Staphylococcus aureus rsfS (Ribosomal silencing factor RsfS)

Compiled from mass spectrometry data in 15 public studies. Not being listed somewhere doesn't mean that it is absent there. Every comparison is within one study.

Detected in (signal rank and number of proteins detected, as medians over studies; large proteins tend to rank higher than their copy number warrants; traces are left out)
cultured cells | #650 of 1500 (13 studies, middle half 580 to 900)

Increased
crizotinib (0.5x MIC, 2 h) vs untreated — S. aureus Newman cultured in TSB — 1.5× (n=3)
monensin-resistant mutant 3 vs susceptible parent strain — Staphylococcus aureus USA300 JE2 strains grown in Mueller-Hinton broth — 1.4× (n=2)

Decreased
A549 cell infection environment vs TSB medium — ciprofloxacin-resistant Staphylococcus aureus (strain NCTC 8325 background) — 2.9× (n=3)
A549 cell infection environment vs TSB medium — ciprofloxacin-sensitive Staphylococcus aureus (strain NCTC 8325 background) — 2.5× (n=3)
16 h vs 3 h of growth — cells of Staphylococcus aureus USA300 LAC grown in TSB — 2.4× (n=4)
6 h vs 3 h of growth — secreted proteins from Staphylococcus aureus USA300 LAC cultures grown in TSB — 2× (n=4)
16 h vs 3 h of growth — secreted proteins from Staphylococcus aureus USA300 LAC cultures grown in TSB — 2.3× (n=4)
cefazolin (16 µg/mL) vs untreated — Staphylococcus aureus USA300 JE2 cultures in BHI broth — 2.3× (n=3)
growth in milk vs growth on BHI — Staphylococcus aureus JE2 (MRSA) cultures grown on agar — 4.2× (n=5)
growth in milk vs growth on bovine serum — Staphylococcus aureus JE2 (MRSA) cultures grown on agar — 2.7× (n=5)